Title: Human glomerular membrane proteins captured by IgG4 from a membranous nephropathy patient versus a healthy control

Membranous nephropathy is an autoimmune kidney disease in which circulating antibodies, mostly of the IgG4 subclass, bind antigens on podocytes and deposit along the glomerular basement membrane, causing heavy proteinuria. The phospholipase A2 receptor is the target in most patients, and rarer antigens account for some of the rest. To find the target in a patient without a known antigen, IgG4 from that patient and from a healthy person was purified, coupled to magnetic beads and used to pull down proteins from a membrane fraction of human glomeruli. Proteins enriched with the patient's antibodies are candidate autoantigens.

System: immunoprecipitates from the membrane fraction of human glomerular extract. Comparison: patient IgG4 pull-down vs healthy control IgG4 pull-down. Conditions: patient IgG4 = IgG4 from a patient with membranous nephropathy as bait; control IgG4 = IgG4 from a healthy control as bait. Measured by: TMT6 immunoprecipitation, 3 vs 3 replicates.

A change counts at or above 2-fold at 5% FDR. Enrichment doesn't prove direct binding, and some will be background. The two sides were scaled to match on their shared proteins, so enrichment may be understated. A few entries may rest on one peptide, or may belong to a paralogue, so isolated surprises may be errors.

Of 30 proteins compared, 1 was enriched.

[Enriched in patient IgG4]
Netrin-G1 (NTNG1): 8.8x.

Netrin-G1, a membrane-anchored protein of the netrin family, stands out as clearly captured by the patient's IgG4 and not by the control's. The three replicates per group are repeat pull-downs with antibodies from one patient and one healthy control, not separate individuals. Because the antibodies came from a single index patient, this points to that patient's autoantigen and does not show how common the antigen is across membranous nephropathy.